## Gpm6b (Neuronal membrane glycoprotein M6-b) in Mus musculus

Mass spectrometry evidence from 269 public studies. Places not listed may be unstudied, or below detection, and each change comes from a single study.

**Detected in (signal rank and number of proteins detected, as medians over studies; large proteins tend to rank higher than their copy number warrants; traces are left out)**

- hippocampal neurons [rank 160 of 7300 (2 studies, 62 to 270)]
- cultured hippocampal neurons [rank 180 of 4400 (1 study)]
- primary neurons [rank 260 of 5000 (2 studies, 260 to 270)]
- caudate putamen [rank 150 of 1500 (1 study)]
- cortex [rank 220 of 2500 (5 studies, 160 to 430)]
- hippocampal graft (Homo sapiens with Mus musculus) [rank 400 of 7600 (1 study)]
- hippocampus [rank 320 of 4100 (45 studies, middle half 240 to 450)]
- corpus callosum [rank 360 of 5100 (2 studies, 310 to 420)]
- striatum [rank 350 of 4600 (10 studies, middle half 300 to 460)]
- medial prefrontal cortex [rank 260 of 2400 (1 study)]
- cerebral cortex [rank 370 of 4400 (16 studies, middle half 290 to 770)]
- cortico-hippocampal neurons [rank 350 of 3800 (1 study)]
- astrocytes [rank 500 of 6800 (2 studies, 200 to 800)]
- frontal cortex [rank 420 of 4200 (3 studies, 200 to 520)]
- hypothalamus [rank 470 of 5000 (8 studies, middle half 440 to 690)]
- hippocampal CA pyramidal cell layer [rank 430 of 3800 (1 study)]
- nucleus accumbens [rank 290 of 1700 (4 studies, 260 to 410)]
- brainstem [rank 510 of 5000 (2 studies, 400 to 610)]
- neural retina [rank 580 of 6200 (2 studies, 550 to 610)]
- brain [rank 540 of 5000 (42 studies, middle half 340 to 780)]
- cortical neurons [rank 550 of 4900 (9 studies, middle half 360 to 2100)]
- prefrontal cortex [rank 600 of 5600 (4 studies, 120 to 630)]
- olfactory bulb [rank 530 of 3600 (3 studies, 390 to 1200)]
- ventral mesencephalon [rank 340 of 1500 (1 study)]
- spinal cord [rank 540 of 3400 (4 studies, 380 to 980)]
- circle of Willis [rank 600 of 4000 (1 study)]
- medial forebrain bundle [rank 370 of 1500 (1 study)]
- dorsal root ganglion [rank 870 of 7900 (3 studies, 730 to 1100)]
- brain endothelial cells [rank 760 of 5800 (2 studies, 540 to 970)]
- retina [rank 560 of 3000 (16 studies, middle half 490 to 980)]
- embryonic cerebral cortex [rank 850 of 6200 (2 studies, 790 to 910)]
- cerebellum [rank 660 of 3600 (11 studies, middle half 330 to 900)]
- dentate gyrus granule cell layer [rank 700 of 3700 (1 study)]
- mixed forebrain culture [rank 740 of 3300 (1 study)]
- forebrain [rank 890 of 4700 (2 studies, 500 to 1300)]
- cortical astrocytes [rank 1100 of 6500 (1 study)]
- thalamus [rank 1000 of 5200 (2 studies, 330 to 1700)]
- hippocampal slice culture [rank 600 of 1800 (1 study)]
- motor cortex [rank 700 of 2100 (1 study)]
- ventral tegmental area [rank 920 of 3200 (1 study)]
- sciatic nerve [rank 1400 of 6700 (4 studies, 910 to 2000)]
- dentate gyrus [rank 1100 of 3800 (2 studies, 840 to 1300)]
- NSC-34 cells [rank 1700 of 6300 (1 study)]
- inhibitory forebrain neurons [rank 1400 of 3800 (1 study)]
- cortical neurons (Mus musculus with West Nile virus) [rank 1600 of 4800 (1 study)]
- neural stem cells [rank 2000 of 6500 (2 studies, 1600 to 2500)]
- cortical cultures [rank 1700 of 4200 (1 study)]
- lens fiber cells [rank 1400 of 2300 (1 study)]
- peripheral nerve [rank 1700 of 2900 (1 study)]
- cortical cultures (Mus musculus with Human alphaherpesvirus 1) [rank 2000 of 4100 (1 study)]
- lung [rank 3000 of 8400 (3 studies, 2000 to 3500)]
- neocortex [rank 2400 of 5100 (1 study)]
- forebrain excitatory neurons [rank 2400 of 4700 (1 study)]
- spinal cord neural stem cells [rank 2600 of 5400 (1 study)]
- oocytes [rank 2200 of 3600 (2 studies, 1900 to 2500)]
- thoracic aorta [rank 3300 of 7900 (1 study)]
- Neuro-2a cells [rank 3200 of 7200 (2 studies, 2100 to 4300)]
- spinal cord stem cell cultures [rank 2600 of 4900 (1 study)]
- embryo head [rank 3200 of 7400 (1 study)]
- KP-1 cells [rank 2300 of 3600 (1 study)]
- kidney [rank 3600 of 7000 (2 studies, 2900 to 4200)]
- stomach [rank 3900 of 8000 (2 studies, 3700 to 4000)]
- heart [rank 3200 of 5100 (2 studies, 2700 to 3600)]
- microglia [rank 3800 of 6700 (6 studies, 1800 to 4500)]
- Th2 cells [rank 4000 of 7200 (1 study)]
- kidney glomerulus [rank 4500 of 8800 (1 study)]
- Th17 cells [rank 3800 of 6000 (1 study)]
- lymph node T cells [rank 4200 of 7000 (1 study)]
- embryonic fibroblasts [rank 4600 of 8300 (2 studies, 4000 to 5200)]
- testis [rank 4900 of 9500 (2 studies, 3300 to 6600)]
- spleen [rank 4600 of 8300 (3 studies, 3500 to 5600)]
- spinal cord macrophages [rank 5200 of 8400 (1 study)]

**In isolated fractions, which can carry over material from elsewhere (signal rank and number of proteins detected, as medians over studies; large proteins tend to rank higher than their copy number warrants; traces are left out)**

- cortical neurons, membranes [rank 30 of 1900 (1 study)]
- brain and spinal cord, myelin [rank 61 of 4400 (1 study)]
- hippocampus, synaptic membranes [rank 69 of 2900 (1 study)]
- prefrontal cortex, synaptic membranes [rank 110 of 3100 (1 study)]
- striatum, extracellular vesicles [rank 63 of 790 (1 study)]
- hippocampus, P2 membrane fraction [rank 140 of 2900 (1 study)]
- striatum, synaptic membranes [rank 130 of 2700 (2 studies, 85 to 180)]
- striatum, synaptosomes [rank 170 of 4300 (2 studies, 130 to 210)]
- brain, extracellular vesicles [rank 96 of 1300 (5 studies, 12 to 220)]
- cerebral cortex, cytosol [rank 270 of 8200 (1 study)]
- brain, myelin [rank 96 of 840 (4 studies, 86 to 160)]
- hippocampus, synaptosomes [rank 220 of 3900 (6 studies, 130 to 540)]
- striatum synaptosomes, synaptosomes [rank 180 of 2500 (1 study)]
- cerebral cortex, synaptosomes [rank 290 of 6400 (2 studies, 170 to 410)]
- hippocampus, cytosol [rank 340 of 7800 (1 study)]
- brain, synaptosomes [rank 180 of 1800 (1 study)]
- brain, synaptic vesicles [rank 260 of 3100 (1 study)]
- hippocampus, autophagic vesicles [rank 220 of 1800 (1 study)]
- synaptosomes [rank 270 of 2300 (2 studies, 260 to 270)]
- cerebral cortex, synaptic membranes [rank 190 of 1100 (1 study)]
- cortical neuron neurites, neurites [rank 430 of 4500 (1 study)]
- frontal cortex, synaptosomes [rank 380 of 3000 (1 study)]
- cortical neuron soma, soma [rank 540 of 5800 (1 study)]
- cerebellum, synaptic membranes [rank 390 of 3000 (1 study)]
- cerebral cortex, synaptoneurosomes [rank 540 of 5500 (2 studies, 220 to 850)]
- brain microvessels, microvascular fragments [rank 700 of 9100 (1 study)]
- retina, membranes [rank 380 of 2600 (2 studies, 300 to 450)]
- forebrain, integral membranes [rank 410 of 1900 (1 study)]
- brain, membranes [rank 590 of 3900 (3 studies, 82 to 870)]
- brain, synaptoneurosomes [rank 630 of 4300 (1 study)]
- hippocampus, FACS-sorted mossy fiber synaptosomes [rank 490 of 2400 (1 study)]
- brain, mitochondria [rank 500 of 2400 (3 studies, 220 to 740)]
- retina outer nuclear layer, outer nuclear layer [rank 810 of 3200 (1 study)]
- retina photoreceptor segments, photoreceptor segments [rank 870 of 3000 (1 study)]

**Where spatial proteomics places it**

- plasma membrane [cortical neurons]

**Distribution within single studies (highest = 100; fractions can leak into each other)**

- cerebellum 100, telencephalon 80, lung 33, liver 28, down to spleen 18
- brain 100, kidney 7, liver 5
- microglia 100
- cerebral cortex 100, hippocampus 87, cerebellum 32
- brain 100, liver 15, kidney 14
- brain 100
- dorsal spinal cord 100, dorsal root ganglion 21, sciatic nerve 10, paw skin 2
- frontal cortex 100, hippocampus 92, striatum 70, septum 60, down to tectum 44
- fractions of 4T1 cells: small extracellular vesicles 100, blebbisomes 3, large extracellular vesicles 1

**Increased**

- brain of C57BL/6J mice | 4 weeks vs 1 week of age | 2.2-fold (n=9)
- primary CD4+ T cells from mice transduced with a Foxk1 vector vs primary CD4+ T cells from mice transduced with an empty vector | FOXK1 overexpression vs empty vector, both activated with CD3/CD28 for 48 h | 1.5-fold (n=4)
- primary CD4+ T cells from mice transduced with an empty vector | CD3/CD28 activation for 24 h vs non-stimulated, empty vector | quantified only in Control 24 h (n=4)
- primary CD4+ T cells from mice transduced with an empty vector | CD3/CD28 activation for 48 h vs non-stimulated, empty vector | quantified only in Control 48 h (n=4)
- neocortex lysate of CD-1 mice | E15.5 vs E14 | 2-fold (n=3)
- polysome fraction from neocortex of CD-1 mice | E17 vs E15.5 | 1.7-fold (n=3)
- oocytes isolated from mouse ovaries | postnatal day 15 vs day 10 | 1.8-fold (n=6)

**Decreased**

- lung of adult C57BL/6J mice | bleomycin (21 days) vs PBS, in wild type | 1.5-fold (n=3)
- paw skin (dermis and epidermis) of C57BL/6J mice | 14-week-old vs 4-week-old females | 2.1-fold (n=4)
- sciatic nerve of 4-week-old male mice | spared nerve injury vs sham surgery, 14 days after | 1.6-fold (n=6)
- striatum of mice | R6/2 vs non-carrier, both with astrocyte-targeted ZFP | 1.9-fold (n=3)

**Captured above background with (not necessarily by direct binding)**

- streptavidin pull-downs of biotinylated proteins from isolated cortical blood vessels of adult mice with astrocyte-specific AAV expression | astrocyte TurboID endfoot pull-down vs tdTomato control pull-down, both PBS-injected | 3.9-fold (n=3)
- streptavidin pull-downs of biotinylated proteins from isolated cortical blood vessels of adult mice with astrocyte-specific AAV expression | astrocyte TurboID endfoot pull-down vs tdTomato control pull-down, both LPS-injected | 6.3-fold (n=3)
- streptavidin pull-downs of biotinylated proteins from brain of adult mice | Nex-TurboID vs wild type without TurboID | 2.2-fold (n=3)
- streptavidin pull-downs from cortex of adult mice | Aldh1l1-TurboID astrocyte pull-down vs no-TurboID control pull-down | 4.7-fold (n=5)
- anti-HA pull-downs from immortalized mouse embryonic fibroblasts | LysoTag lysosome IP vs mock IP, wild-type VPS35 | quantified only in WT lysosome IP (n=6)
- anti-HA pull-downs from immortalized mouse embryonic fibroblasts | LysoTag lysosome IP vs mock IP, VPS35 D620N | quantified only in D620N lysosome IP (n=6)
- anti-HA pull-downs from homozygous VPS35 D620N knock-in mouse embryonic fibroblasts | LysoTag lysosome IP vs mock IP | quantified only in DMSO lysosome IP (n=6)

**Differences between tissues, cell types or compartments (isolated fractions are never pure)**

- Mus musculus | brain capillary fraction vs whole brain lysate | 7-fold lower (n=4)
- Mus musculus | isolated brain endothelial cells vs full brain tissue | 120-fold lower (n=4)
- Mus musculus synaptic membranes | cerebellum vs hippocampus, males | 3-fold lower (n=4)
- Mus musculus | cerebellum vs frontal cortex | 1.8-fold lower (n=8)
- Mus musculus | dentate gyrus granule cells vs CA pyramidal cells | 1.6-fold lower (n=2)
- Mus musculus | dorsal spinal cord vs dorsal root ganglia | 4.9-fold higher (n=6)
- Mus musculus | kidney vs brain | 15-fold lower (n=2)
- Mus musculus | kidney vs brain | 7.3-fold lower (n=2)
- Mus musculus | liver vs brain | 20-fold lower (n=2)
- Mus musculus | liver vs brain | 7-fold lower (n=2)
- mouse neural stem cells | nucleus vs cytosol | 1.6-fold higher (n=4)
- Mus musculus T-cell blasts | exosomes vs parental cell lysate | quantified only in CD4 exosomes (n=3)

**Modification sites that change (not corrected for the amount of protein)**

- S16 phosphorylation (P35803): hippocampus of adult male C57BL/6N mice | pilocarpine-induced status epilepticus vs mock treatment, both 24 h after, diazepam given to both | 1.3-fold lower (n=4)
- Y32 phosphotyrosine (P35803): mouse NMuMG mammary epithelial cells stably expressing the indicated construct | Fgfr2 lacking exon 18 vs full-length Fgfr2 | 1.8-fold higher (n=3)
- Y327 phosphotyrosine (P35803): mouse NMuMG mammary epithelial cells stably expressing the indicated construct | Fgfr2 lacking exon 18 vs full-length Fgfr2 | 2.3-fold higher (n=3)